## Cavia porcellus SIRT2 NAD-dependent protein deacetylase

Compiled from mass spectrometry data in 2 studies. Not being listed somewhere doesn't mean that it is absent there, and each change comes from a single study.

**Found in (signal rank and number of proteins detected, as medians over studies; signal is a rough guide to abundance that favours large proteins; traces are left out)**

• sclera; rank 1500 of 6100 (1 study)
• cochlea; rank 830 of 1300 (1 study)
• retina; rank 1900 of 6600 (1 study)
• choroid; rank 2300 of 6700 (1 study)